# Protein abundance in human EGI-1 cholangiocarcinoma cells treated with DMF vehicle [1-526 of 5795]

EGI-1 is a human cell line derived from extrahepatic cholangiocarcinoma, a cancer of the bile ducts. These cells were exposed for 3 h to dimethylformamide (DMF), the solvent used to deliver the experimental platinum compounds, and then profiled as whole-cell lysates. The sample is the vehicle-treated reference for comparisons with cisplatin and the new platinum derivatives Aurkine 16 and Aurkine 18.

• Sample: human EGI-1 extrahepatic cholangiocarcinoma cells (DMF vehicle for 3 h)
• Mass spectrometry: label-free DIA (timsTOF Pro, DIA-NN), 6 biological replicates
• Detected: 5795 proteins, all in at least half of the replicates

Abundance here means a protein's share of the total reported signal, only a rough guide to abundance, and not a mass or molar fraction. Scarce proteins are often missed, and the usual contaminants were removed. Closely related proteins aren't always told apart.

symbol	name	abundance (%)
ACTG1	Actin, cytoplasmic 2	1.2
H2AC20/H2AC18	Histone H2A type 2-C	0.84
EEF1A2	Elongation factor 1-alpha 2	0.81
H2BC14	Histone H2B type 1-M	0.72
KRT8	Keratin, type II cytoskeletal 8	0.71
HSP90AB1	Heat shock protein HSP 90-beta	0.7
H4C1	Histone H4	0.7
GAPDH	Glyceraldehyde-3-phosphate dehydrogenase	0.69
TUBB	Tubulin beta chain	0.65
LDHA	L-lactate dehydrogenase A chain	0.62
EZR	Ezrin	0.59
ANXA2	Annexin A2	0.58
KRT18	Keratin, type I cytoskeletal 18	0.54
ENO1	Alpha-enolase	0.47
KRT19	Keratin, type I cytoskeletal 19	0.46
HSPA8	Heat shock cognate 71 kDa protein	0.46
H3-7	Histone H3-7	0.44
YWHAZ	14-3-3 protein zeta/delta	0.43
EEF1G	Elongation factor 1-gamma	0.42
CLTC	Clathrin heavy chain 1	0.41
HNRNPC	Heterogeneous nuclear ribonucleoproteins C1/C2	0.4
TUBA1C	Tubulin alpha-1C chain	0.4
CFL1	Cofilin-1	0.39
H2AC21	Histone H2A type 2-B	0.38
HSP90AA1	Heat shock protein HSP 90-alpha	0.36
HSP90AB2P	Putative heat shock protein HSP 90-beta 2	0.36
EEF1A1P5	Putative elongation factor 1-alpha-like 3	0.33
PKM	Pyruvate kinase PKM	0.33
PGAM1	Phosphoglycerate mutase 1	0.32
TUBB4B	Tubulin beta-4B chain	0.31
ANXA1	Annexin A1	0.31
H1-4	Histone H1.4	0.31
CCT8	T-complex protein 1 subunit theta	0.3
EIF4A1	Eukaryotic initiation factor 4A-I	0.29
ACTN4	Alpha-actinin-4	0.27
ALDOA	Fructose-bisphosphate aldolase A	0.27
NME1	Nucleoside diphosphate kinase A	0.27
PFN1	Profilin-1	0.25
LMNA	Prelamin-A/C	0.25
ANXA3	Annexin A3	0.25
SLC25A6	ADP/ATP translocase 3	0.24
RPS18	Small ribosomal subunit protein uS13	0.24
RPS3A	Small ribosomal subunit protein eS1	0.23
HNRNPK	Heterogeneous nuclear ribonucleoprotein K	0.23
TPM4	Tropomyosin alpha-4 chain	0.22
HSPD1	60 kDa heat shock protein, mitochondrial	0.22
MYL6	Myosin light polypeptide 6	0.22
EEF2	Elongation factor 2	0.22
RPS9	Small ribosomal subunit protein uS4	0.21
HSPA5	Endoplasmic reticulum chaperone BiP	0.21
RPSA	Small ribosomal subunit protein uS2	0.21
S100A6	Protein S100-A6	0.21
RPL3	Large ribosomal subunit protein uL3	0.21
PGK1	Phosphoglycerate kinase 1	0.2
RPS8	Small ribosomal subunit protein eS8	0.2
RPL6	Large ribosomal subunit protein eL6	0.2
RPL7	Large ribosomal subunit protein uL30	0.2
CTSD	Cathepsin D	0.2
RPS16	Small ribosomal subunit protein uS9	0.2
PRDX1	Peroxiredoxin-1	0.2
HNRNPA2B1	Heterogeneous nuclear ribonucleoproteins A2/B1	0.19
AHNAK	Neuroblast differentiation-associated protein AHNAK	0.19
PRDX6	Peroxiredoxin-6	0.19
RPL23A	Large ribosomal subunit protein uL23	0.19
CLIC1	Chloride intracellular channel protein 1	0.19
GSTO1	Glutathione S-transferase omega-1	0.19
HNRNPU	Heterogeneous nuclear ribonucleoprotein U	0.18
PAFAH1B2	Platelet-activating factor acetylhydrolase IB subunit alpha2	0.18
DDX5	Probable ATP-dependent RNA helicase DDX5	0.18
TKT	Transketolase	0.18
HSPA9	Stress-70 protein, mitochondrial	0.18
ATP5F1B	ATP synthase F(1) complex subunit beta, mitochondrial	0.17
RPL22	Large ribosomal subunit protein eL22	0.17
STIP1	Stress-induced-phosphoprotein 1	0.17
PDIA3	Protein disulfide-isomerase A3	0.17
PPIA	Peptidyl-prolyl cis-trans isomerase A	0.17
RPL21	Large ribosomal subunit protein eL21	0.17
NPM1	Nucleophosmin	0.17
GDI2	Rab GDP dissociation inhibitor beta	0.17
SLC2A1	Solute carrier family 2, facilitated glucose transporter member 1	0.17
HNRNPA1	Heterogeneous nuclear ribonucleoprotein A1	0.16
TRAP1	Heat shock protein 75 kDa, mitochondrial	0.16
RPS7	Small ribosomal subunit protein eS7	0.16
RPL4	Large ribosomal subunit protein uL4	0.16
H3-3A	Histone H3.3	0.16
NCL	Nucleolin	0.16
TPI1	Triosephosphate isomerase	0.16
RPL18	Large ribosomal subunit protein eL18	0.16
ATP5F1A	ATP synthase F(1) complex subunit alpha, mitochondrial	0.16
EIF5A	Eukaryotic translation initiation factor 5A-1	0.15
RPLP0	Large ribosomal subunit protein uL10	0.15
RPL24	Large ribosomal subunit protein eL24	0.15
HSP90B1	Endoplasmin	0.15
LRRC59	Leucine-rich repeat-containing protein 59	0.15
RPL7A	Large ribosomal subunit protein eL8	0.15
DDX39B	Spliceosome RNA helicase DDX39B	0.15
CCT3	T-complex protein 1 subunit gamma	0.15
EEF1D	Elongation factor 1-delta	0.14
RPL13	Large ribosomal subunit protein eL13	0.14
RPS25	Small ribosomal subunit protein eS25	0.14
H1-5	Histone H1.5	0.14
RAB1B	Ras-related protein Rab-1B	0.14
RPL11	Large ribosomal subunit protein uL5	0.14
CAP1	Adenylyl cyclase-associated protein 1	0.14
VDAC1	Non-selective voltage-gated ion channel VDAC1	0.14
S100A10	Protein S100-A10	0.14
RPS3	Small ribosomal subunit protein uS3	0.14
MYH9	Myosin-9	0.14
RPS11	Small ribosomal subunit protein uS17	0.14
SET	Protein SET	0.13
RPL27A	Large ribosomal subunit protein uL15	0.13
AHCY	Adenosylhomocysteinase	0.13
CALR	Calreticulin	0.13
RPS17	Small ribosomal subunit protein eS17	0.13
RAB35	Ras-related protein Rab-35	0.13
MIF	Macrophage migration inhibitory factor	0.13
HSPA1A/HSPA1B	Heat shock 70 kDa protein 1A	0.13
HSPA6	Heat shock 70 kDa protein 6	0.13
RPS4X	Small ribosomal subunit protein eS4, X isoform	0.13
RPL29	Large ribosomal subunit protein eL29	0.13
HNRNPA3	Heterogeneous nuclear ribonucleoprotein A3	0.13
RPS15A	Small ribosomal subunit protein uS8	0.13
RPLP2	Large ribosomal subunit protein P2	0.13
RPL14	Large ribosomal subunit protein eL14	0.13
SNRPE	Small nuclear ribonucleoprotein E	0.13
EIF6	Eukaryotic translation initiation factor 6	0.13
RPL12	Large ribosomal subunit protein uL11	0.13
YWHAQ	14-3-3 protein theta	0.12
RAN	GTP-binding nuclear protein Ran	0.12
H2BC11	Histone H2B type 1-J	0.12
PPP2R1A	Serine/threonine-protein phosphatase 2A 65 kDa regulatory subunit A alpha isoform	0.12
RPS19	Small ribosomal subunit protein eS19	0.12
VDAC2	Non-selective voltage-gated ion channel VDAC2	0.12
ARF1	ADP-ribosylation factor 1	0.12
RPL10	Large ribosomal subunit protein uL16	0.12
RPS27A	Ubiquitin-ribosomal protein eS31 fusion protein	0.12
MYL12B	Myosin regulatory light chain 12B	0.12
MDH1	Malate dehydrogenase, cytoplasmic	0.12
RPS24	Small ribosomal subunit protein eS24	0.12
RPS23	Small ribosomal subunit protein uS12	0.12
SLC25A3	Solute carrier family 25 member 3	0.12
IPO5	Importin-5	0.12
ITGB1	Integrin beta-1	0.12
GPI	Glucose-6-phosphate isomerase	0.12
APRT	Adenine phosphoribosyltransferase	0.12
CAPZA1	F-actin-capping protein subunit alpha-1	0.12
SLC3A2	Amino acid transporter heavy chain SLC3A2	0.12
KPNA2	Importin subunit alpha-1	0.12
FASN	Fatty acid synthase	0.11
RPL9	Large ribosomal subunit protein uL6	0.11
PLEC	Plectin	0.11
GSTP1	Glutathione S-transferase P	0.11
MDH2	Malate dehydrogenase, mitochondrial	0.11
RPS2	Small ribosomal subunit protein uS5	0.11
TGM2	Protein-glutamine gamma-glutamyltransferase 2	0.11
HMGB1	High mobility group protein B1	0.11
HNRNPH1	Heterogeneous nuclear ribonucleoprotein H	0.11
RPS29	Small ribosomal subunit protein uS14	0.11
FLNA	Filamin-A	0.11
S100A4	Protein S100-A4	0.11
KPNB1	Importin subunit beta-1	0.11
P4HB	Protein disulfide-isomerase	0.11
VCP	Transitional endoplasmic reticulum ATPase	0.11
RPS14	Small ribosomal subunit protein uS11	0.11
XRCC5	X-ray repair cross-complementing protein 5	0.1
ANXA5	Annexin A5	0.1
BSG	Basigin	0.1
TPT1	Translationally-controlled tumor protein	0.1
RPL13A	Large ribosomal subunit protein uL13	0.1
LCP1	Plastin-2	0.1
G3BP1	Ras GTPase-activating protein-binding protein 1	0.1
SRSF3	Serine/arginine-rich splicing factor 3	0.1
TUBB6	Tubulin beta-6 chain	0.1
ACTBL2	Beta-actin-like protein 2	0.099
MPRIP	Myosin phosphatase Rho-interacting protein	0.099
HNRNPM	Heterogeneous nuclear ribonucleoprotein M	0.099
ACTA1	Actin, alpha skeletal muscle	0.099
S100A11	Protein S100-A11	0.098
LMNB1	Lamin-B1	0.098
RPL34	Large ribosomal subunit protein eL34	0.098
RPL5	Large ribosomal subunit protein uL18	0.098
LAP3	Cytosol aminopeptidase	0.098
RPL19	Large ribosomal subunit protein eL19	0.097
STAT3	Signal transducer and activator of transcription 3	0.097
PDLIM1	PDZ and LIM domain protein 1	0.097
TALDO1	Transaldolase	0.096
RPL8	Large ribosomal subunit protein uL2	0.096
VCL	Vinculin	0.096
HNRNPD	Heterogeneous nuclear ribonucleoprotein D0	0.096
PABPC1	Polyadenylate-binding protein 1	0.095
GLO1	Lactoylglutathione lyase	0.095
YWHAB	14-3-3 protein beta/alpha	0.095
FLNB	Filamin-B	0.094
EIF5	Eukaryotic translation initiation factor 5	0.094
PCNA	Proliferating cell nuclear antigen	0.094
PPA1	Inorganic pyrophosphatase	0.094
RPL31	Large ribosomal subunit protein eL31	0.093
NME2	Nucleoside diphosphate kinase B	0.093
RTN4	Reticulon-4	0.093
CS	Citrate synthase, mitochondrial	0.093
RPS10	Small ribosomal subunit protein eS10	0.091
RPL27	Large ribosomal subunit protein eL27	0.09
SFN	14-3-3 protein sigma	0.09
ATP5MF	ATP synthase F(0) complex subunit f, mitochondrial	0.089
CANX	Calnexin	0.089
RACK1	Small ribosomal subunit protein RACK1	0.087
SERPINB5	Serpin B5	0.086
SERPINB1	Leukocyte elastase inhibitor	0.086
ATP1A1	Sodium/potassium-transporting ATPase subunit alpha-1	0.086
SRSF1	Serine/arginine-rich splicing factor 1	0.086
FAU	Ubiquitin-like FUBI-ribosomal protein eS30 fusion protein	0.085
RPL32	Large ribosomal subunit protein eL32	0.085
PA2G4	Proliferation-associated protein 2G4	0.085
HNRNPF	Heterogeneous nuclear ribonucleoprotein F	0.084
RPL35A	Large ribosomal subunit protein eL33	0.084
SUPT6H	Transcription elongation factor SPT6	0.084
NACA	Nascent polypeptide-associated complex subunit alpha, muscle-specific form	0.084
ALYREF	THO complex subunit 4	0.083
SAR1A	Small COPII coat GTPase SAR1A	0.083
RPL35	Large ribosomal subunit protein uL29	0.083
RPL15	Large ribosomal subunit protein eL15	0.083
FSCN1	Fascin	0.083
PSMA5	Proteasome subunit alpha type-5	0.082
PHB1	Prohibitin 1	0.082
SRSF6	Serine/arginine-rich splicing factor 6	0.081
PSMB2	Proteasome subunit beta type-2	0.081
PRMT1	Protein arginine N-methyltransferase 1	0.081
HDGF	Hepatoma-derived growth factor	0.081
PCBP2	Poly(rC)-binding protein 2	0.08
PDIA6	Protein disulfide-isomerase A6	0.08
RPL10A	Large ribosomal subunit protein uL1	0.08
RPL36	Large ribosomal subunit protein eL36	0.079
CCT2	T-complex protein 1 subunit beta	0.079
SERPINB6	Serpin B6	0.079
NAP1L1	Nucleosome assembly protein 1-like 1	0.078
DSTN	Destrin	0.078
PYGB	Glycogen phosphorylase, brain form	0.078
F3	Tissue factor	0.078
RHOA	Transforming protein RhoA	0.077
DARS1	Aspartate--tRNA ligase, cytoplasmic	0.077
TMED9	Transmembrane emp24 domain-containing protein 9	0.077
SHMT2	Serine hydroxymethyltransferase, mitochondrial	0.077
RANBP1	Ran-specific GTPase-activating protein	0.076
EIF4G1	Eukaryotic translation initiation factor 4 gamma 1	0.076
RPL17	Large ribosomal subunit protein uL22	0.076
CCT5	T-complex protein 1 subunit epsilon	0.075
ATIC	Bifunctional purine biosynthesis protein ATIC	0.075
HNRNPAB	Heterogeneous nuclear ribonucleoprotein A/B	0.075
RBBP7	Histone-binding protein RBBP7	0.075
NONO	Non-POU domain-containing octamer-binding protein	0.074
RPL23	Large ribosomal subunit protein uL14	0.074
YWHAG	14-3-3 protein gamma	0.074
RPS12	Small ribosomal subunit protein eS12	0.073
TCP1	T-complex protein 1 subunit alpha	0.073
ARPC3	Actin-related protein 2/3 complex subunit 3	0.072
ETF1	Eukaryotic peptide chain release factor subunit 1	0.072
PPIB	Peptidyl-prolyl cis-trans isomerase B	0.072
PSME3	Proteasome activator complex subunit 3	0.072
TXNDC5	Thioredoxin domain-containing protein 5	0.072
RPS13	Small ribosomal subunit protein uS15	0.072
RPN1	Dolichyl-diphosphooligosaccharide--protein glycosyltransferase subunit 1	0.072
RPS6	Small ribosomal subunit protein eS6	0.071
NARS1	Asparagine--tRNA ligase, cytoplasmic	0.071
PSMA1	Proteasome subunit alpha type-1	0.071
RPL18A	Large ribosomal subunit protein eL20	0.071
GANAB	Neutral alpha-glucosidase AB	0.07
PLIN3	Perilipin-3	0.07
KRT20	Keratin, type I cytoskeletal 20	0.07
EEF1B2	Elongation factor 1-beta	0.07
TUBB4A	Tubulin beta-4A chain	0.07
TUFM	Elongation factor Tu, mitochondrial	0.07
DHX9	ATP-dependent RNA helicase A	0.07
TMEM33	Transmembrane protein 33	0.069
GOT2	Aspartate aminotransferase, mitochondrial	0.069
RPS20	Small ribosomal subunit protein uS10	0.069
XRCC6	X-ray repair cross-complementing protein 6	0.069
HSPE1	10 kDa heat shock protein, mitochondrial	0.069
DDX3X	ATP-dependent RNA helicase DDX3X	0.068
IGF2BP1	Insulin-like growth factor 2 mRNA-binding protein 1	0.068
ATP1B1	Sodium/potassium-transporting ATPase subunit beta-1	0.068
PCBP1	Poly(rC)-binding protein 1	0.068
ILF3	Interleukin enhancer-binding factor 3	0.068
TPD52L2	Tumor protein D54	0.068
RCC1	Regulator of chromosome condensation	0.068
SYNCRIP	Heterogeneous nuclear ribonucleoprotein Q	0.067
CSE1L	Exportin-2	0.067
CYB5B	Cytochrome b5 type B	0.066
MAPRE1	Microtubule-associated protein RP/EB family member 1	0.066
CCT6A	T-complex protein 1 subunit zeta	0.066
ANP32B	Acidic leucine-rich nuclear phosphoprotein 32 family member B	0.066
RPL26	Large ribosomal subunit protein uL24	0.066
SF3B2	Splicing factor 3B subunit 2	0.066
PRDX3	Thioredoxin-dependent peroxide reductase, mitochondrial	0.065
WDR1	WD repeat-containing protein 1	0.065
NAP1L4	Nucleosome assembly protein 1-like 4	0.065
ST13	Hsc70-interacting protein	0.065
ACLY	ATP-citrate synthase	0.065
RPL38	Large ribosomal subunit protein eL38	0.064
COTL1	Coactosin-like protein	0.064
FKBP4	Peptidyl-prolyl cis-trans isomerase FKBP4	0.064
TRIM28	Transcription intermediary factor 1-beta	0.064
CPNE1	Copine-1	0.064
SERBP1	SERPINE1 mRNA-binding protein 1	0.064
PSMC3	26S proteasome regulatory subunit 6A	0.064
PDIA4	Protein disulfide-isomerase A4	0.064
RUVBL1	RuvB-like 1	0.063
DDX21	Nucleolar RNA helicase 2	0.063
TUBB2A	Tubulin beta-2A chain	0.063
NASP	Nuclear autoantigenic sperm protein	0.063
VARS1	Valine--tRNA ligase	0.063
CCT7	T-complex protein 1 subunit eta	0.063
TARS1	Threonine--tRNA ligase 1, cytoplasmic	0.063
PRKCSH	Glucosidase 2 subunit beta	0.063
EIF2S1	Eukaryotic translation initiation factor 2 subunit 1	0.063
PFKP	ATP-dependent 6-phosphofructokinase, platelet type	0.062
ARHGDIA	Rho GDP-dissociation inhibitor 1	0.062
PSMD6	26S proteasome non-ATPase regulatory subunit 6	0.062
TUBA4A	Tubulin alpha-4A chain	0.062
ILF2	Interleukin enhancer-binding factor 2	0.061
EIF4A3	Eukaryotic initiation factor 4A-III	0.061
ATP5F1C	ATP synthase F(1) complex subunit gamma, mitochondrial	0.061
NUDC	Nuclear migration protein nudC	0.06
VAT1	Synaptic vesicle membrane protein VAT-1 homolog	0.06
CAV1	Caveolin-1	0.06
CAPRIN1	Caprin-1	0.06
DDOST	Dolichyl-diphosphooligosaccharide--protein glycosyltransferase 48 kDa subunit	0.06
DCHS2	Protocadherin-23	0.059
SUMO2	Small ubiquitin-related modifier 2	0.059
SLC25A5	ADP/ATP translocase 2	0.059
DDX1	ATP-dependent RNA helicase DDX1	0.059
OLA1	Obg-like ATPase 1	0.059
IMPDH2	Inosine-5'-monophosphate dehydrogenase 2	0.059
EIF3A	Eukaryotic translation initiation factor 3 subunit A	0.059
SND1	Staphylococcal nuclease domain-containing protein 1	0.059
EIF4G2	Eukaryotic translation initiation factor 4 gamma 2	0.059
YWHAE	14-3-3 protein epsilon	0.059
CCT4	T-complex protein 1 subunit delta	0.059
HLA-A	HLA class I histocompatibility antigen, A alpha chain	0.058
TAGLN2	Transgelin-2	0.058
AGR2	Anterior gradient protein 2 homolog	0.058
IGF2BP2	Insulin-like growth factor 2 mRNA-binding protein 2	0.058
ARPC4	Actin-related protein 2/3 complex subunit 4	0.058
EIF3C	Eukaryotic translation initiation factor 3 subunit C	0.057
SRSF7	Serine/arginine-rich splicing factor 7	0.057
RNH1	Ribonuclease inhibitor	0.057
RAB11B	Ras-related protein Rab-11B	0.057
SQOR	Sulfide:quinone oxidoreductase, mitochondrial	0.057
LASP1	LIM and SH3 domain protein 1	0.057
PSMD11	26S proteasome non-ATPase regulatory subunit 11	0.057
KHSRP	Far upstream element-binding protein 2	0.056
PUF60	Poly(U)-binding-splicing factor PUF60	0.056
ITGA2	Integrin alpha-2	0.056
PSMB1	Proteasome subunit beta type-1	0.056
RBMX	RNA-binding motif protein, X chromosome	0.056
IL18	Interleukin-18	0.056
SFPQ	Splicing factor, proline- and glutamine-rich	0.056
RPL28	Large ribosomal subunit protein eL28	0.055
PAICS	Bifunctional phosphoribosylaminoimidazole carboxylase/phosphoribosylaminoimidazole succinocarboxamide synthetase	0.055
SRP14	Signal recognition particle 14 kDa protein	0.055
ITGB6	Integrin beta-6	0.055
HSPH1	Heat shock protein 105 kDa	0.055
MAT2A	S-adenosylmethionine synthase isoform type-2	0.055
USP14	Ubiquitin carboxyl-terminal hydrolase 14	0.055
AK4	Adenylate kinase 4, mitochondrial	0.055
PSMC1	26S proteasome regulatory subunit 4	0.054
SNRPB	Small nuclear ribonucleoprotein-associated proteins B and B'	0.054
ACTN1	Alpha-actinin-1	0.054
CTNND1	Catenin delta-1	0.054
PTBP1	Polypyrimidine tract-binding protein 1	0.054
CALM1/CALM2/CALM3	Calmodulin-1	0.054
GMPS	GMP synthase [glutamine-hydrolyzing]	0.054
EIF3E	Eukaryotic translation initiation factor 3 subunit E	0.054
CDC37	Hsp90 co-chaperone Cdc37	0.054
CAPZB	F-actin-capping protein subunit beta	0.054
SNCG	Gamma-synuclein	0.054
IDH1	Isocitrate dehydrogenase [NADP] cytoplasmic	0.054
CTNNA1	Catenin alpha-1	0.053
IARS1	Isoleucine--tRNA ligase, cytoplasmic	0.053
GLRX3	Glutaredoxin-3	0.053
FDPS	Farnesyl pyrophosphate synthase	0.052
CMPK1	UMP-CMP kinase	0.052
NSUN2	RNA cytosine C(5)-methyltransferase NSUN2	0.052
PHB2	Prohibitin-2	0.052
CCT6B	T-complex protein 1 subunit zeta-2	0.052
STMN1	Stathmin	0.052
EIF3F	Eukaryotic translation initiation factor 3 subunit F	0.052
MTHFD1	C-1-tetrahydrofolate synthase, cytoplasmic	0.052
RAC1	Ras-related C3 botulinum toxin substrate 1	0.051
ACTC1	Actin, alpha cardiac muscle 1	0.051
CDV3	Protein CDV3 homolog	0.051
ACAT1	Acetyl-CoA acetyltransferase, mitochondrial	0.051
PSMA6	Proteasome subunit alpha type-6	0.051
LGALS1	Galectin-1	0.051
RPL39/RPL39P5	Large ribosomal subunit protein eL39	0.051
SSRP1	FACT complex subunit SSRP1	0.051
LIMA1	LIM domain and actin-binding protein 1	0.051
EPS8L2	Epidermal growth factor receptor kinase substrate 8-like protein 2	0.05
PSMD13	26S proteasome non-ATPase regulatory subunit 13	0.05
TARDBP	TAR DNA-binding protein 43	0.05
ACTR3	Actin-related protein 3	0.05
ACOT7	Cytosolic acyl coenzyme A thioester hydrolase	0.05
CUTA	Protein CutA	0.05
ITGB4	Integrin beta-4	0.05
SNRPD3	Small nuclear ribonucleoprotein Sm D3	0.05
ACTR2	Actin-related protein 2	0.049
CAD	Multifunctional protein CAD	0.049
LRPPRC	Leucine-rich PPR motif-containing protein, mitochondrial	0.049
PSMA7	Proteasome subunit alpha type-7	0.049
MACROH2A1	Core histone macro-H2A.1	0.048
CAND1	Cullin-associated NEDD8-dissociated protein 1	0.048
RPS5	Small ribosomal subunit protein uS7	0.048
ANP32E	Acidic leucine-rich nuclear phosphoprotein 32 family member E	0.048
PGD	6-phosphogluconate dehydrogenase, decarboxylating	0.048
NMT1	Glycylpeptide N-tetradecanoyltransferase 1	0.048
FBL	rRNA 2'-O-methyltransferase fibrillarin	0.048
SYNJ2BP	Synaptojanin-2-binding protein	0.048
NPEPPS	Puromycin-sensitive aminopeptidase	0.048
SLC25A24	Mitochondrial adenyl nucleotide antiporter SLC25A24	0.047
FUS	RNA-binding protein FUS	0.047
TOMM22	Mitochondrial import receptor subunit TOM22 homolog	0.047
TPM3	Tropomyosin alpha-3 chain	0.047
UBA1	Ubiquitin-like modifier-activating enzyme 1	0.047
TOP2A	DNA topoisomerase 2-alpha	0.047
PTGES	Prostaglandin E synthase	0.047
CDK1	Cyclin-dependent kinase 1	0.047
HLA-C	HLA class I histocompatibility antigen, C alpha chain	0.047
COPB1	Coatomer subunit beta	0.047
PPP1CA	Serine/threonine-protein phosphatase PP1-alpha catalytic subunit	0.047
S100A14	Protein S100-A14	0.047
SEPTIN9	Septin-9	0.047
AIMP2	Aminoacyl tRNA synthase complex-interacting multifunctional protein 2	0.046
H2AZ1/H2AZ2	Histone H2A.Z	0.046
LAMP2	Lysosome-associated membrane glycoprotein 2	0.046
LGALS3BP	Galectin-3-binding protein	0.046
HLA-B	HLA class I histocompatibility antigen, B alpha chain	0.046
HSPA4	Heat shock 70 kDa protein 4	0.045
MATR3	Matrin-3	0.045
EIF2S3	Eukaryotic translation initiation factor 2 subunit 3	0.045
OTUB1	Ubiquitin thioesterase OTUB1	0.045
GNAI2	Guanine nucleotide-binding protein G(i) subunit alpha-2	0.045
PTMA	Prothymosin alpha	0.044
CLNS1A	Methylosome subunit pICln	0.044
PSME1	Proteasome activator complex subunit 1	0.044
ARCN1	Coatomer subunit delta	0.044
CLTA	Clathrin light chain A	0.044
MAGOH/MAGOHB	Protein mago nashi homolog	0.044
LMNB2	Lamin-B2	0.044
RAB5C	Ras-related protein Rab-5C	0.043
STRAP	Serine-threonine kinase receptor-associated protein	0.043
TMED10	Transmembrane emp24 domain-containing protein 10	0.043
TLN1	Talin-1	0.043
PSMD2	26S proteasome non-ATPase regulatory subunit 2	0.043
RPS15	Small ribosomal subunit protein uS19	0.043
PRDX2	Peroxiredoxin-2	0.043
CAPN2	Calpain-2 catalytic subunit	0.043
ARPC2	Actin-related protein 2/3 complex subunit 2	0.043
PPA2	Inorganic pyrophosphatase 2, mitochondrial	0.043
CPNE3	Copine-3	0.043
SERPINB2	Plasminogen activator inhibitor 2	0.042
BUB3	Mitotic checkpoint protein BUB3	0.042
MYL9	Myosin regulatory light polypeptide 9	0.042
CD2AP	CD2-associated protein	0.042
PRDM10	PR domain zinc finger protein 10	0.042
SF1	Splicing factor 1	0.042
HNRNPR	Heterogeneous nuclear ribonucleoprotein R	0.042
HNRNPL	Heterogeneous nuclear ribonucleoprotein L	0.042
HDAC2	Histone deacetylase 2	0.041
RALY	RNA-binding protein Raly	0.041
ESD	S-formylglutathione hydrolase	0.041
TUBA1A	Tubulin alpha-1A chain	0.041
FPGS	Folylpolyglutamate synthase, mitochondrial	0.041
CDC42	Cell division control protein 42 homolog	0.041
CTTN	Src substrate cortactin	0.041
MCM7	DNA replication licensing factor MCM7	0.041
SNRNP70	U1 small nuclear ribonucleoprotein 70 kDa	0.041
C11orf98	Uncharacterized protein C11orf98	0.041
DNPEP	Aspartyl aminopeptidase	0.041
PRPF19	Pre-mRNA-processing factor 19	0.041
SEC11A	Signal peptidase complex catalytic subunit SEC11A	0.04
PSMD7	26S proteasome non-ATPase regulatory subunit 7	0.04
RPL37A	Large ribosomal subunit protein eL43	0.04
OCIAD2	OCIA domain-containing protein 2	0.04
HNRNPUL2	Heterogeneous nuclear ribonucleoprotein U-like protein 2	0.04
EIF4H	Eukaryotic translation initiation factor 4H	0.04
HSD17B12	Very-long-chain 3-oxoacyl-CoA reductase	0.04
SEC22B	Vesicle-trafficking protein SEC22b	0.04
ANXA11	Annexin A11	0.04
ATP5PO	ATP synthase peripheral stalk subunit OSCP, mitochondrial	0.04
RPL30	Large ribosomal subunit protein eL30	0.039
ARHGAP1	Rho GTPase-activating protein 1	0.039
AKAP12	A-kinase anchor protein 12	0.039
FUBP1	Far upstream element-binding protein 1	0.039
SPTAN1	Spectrin alpha chain, non-erythrocytic 1	0.039
DHX15	ATP-dependent RNA helicase DHX15	0.039
SOD1	Superoxide dismutase [Cu-Zn]	0.039
PSMC6	26S proteasome regulatory subunit 10B	0.039
VAPA	Vesicle-associated membrane protein-associated protein A	0.039
CALU	Calumenin	0.039
SERPINH1	Serpin H1	0.039
HADHA	Trifunctional enzyme subunit alpha, mitochondrial	0.039
RAD23B	UV excision repair protein RAD23 homolog B	0.039
EIF3I	Eukaryotic translation initiation factor 3 subunit I	0.038
RARS1	Arginine--tRNA ligase, cytoplasmic	0.038
PEBP1	Phosphatidylethanolamine-binding protein 1	0.038
EIF3B	Eukaryotic translation initiation factor 3 subunit B	0.038
ELAVL1	ELAV-like protein 1	0.038
RCC2	Protein RCC2	0.038
S100A16	Protein S100-A16	0.038
PARP1	Poly [ADP-ribose] polymerase 1	0.038
PSMB3	Proteasome subunit beta type-3	0.038
PNP	Purine nucleoside phosphorylase	0.038
EMSY	BRCA2-interacting transcriptional repressor EMSY	0.038
PAK2	Serine/threonine-protein kinase PAK 2	0.038
PPP4R1	Serine/threonine-protein phosphatase 4 regulatory subunit 1	0.038
SPTBN1	Spectrin beta chain, non-erythrocytic 1	0.038
IMMT	MICOS complex subunit MIC60	0.038
DYNC1H1	Cytoplasmic dynein 1 heavy chain 1	0.037
CYC1	Cytochrome c1, heme protein, mitochondrial	0.037
TNPO1	Transportin-1	0.037
MYOF	Myoferlin	0.037
ERP29	Endoplasmic reticulum resident protein 29	0.037
SARNP	SAP domain-containing ribonucleoprotein	0.037
ACAT2	Acetyl-CoA acetyltransferase, cytosolic	0.037
TFRC	Transferrin receptor protein 1	0.037
KARS1	Lysine--tRNA ligase	0.037
RAB10	Ras-related protein Rab-10	0.037

Cytoskeletal actin and tubulin, histones, glycolytic enzymes and chaperones lead the list, as expected for a proliferating cultured cell line. Keratins 8, 18 and 19, the typical cytokeratins of biliary epithelium, rank among the most abundant proteins, in line with the cholangiocyte origin of the line.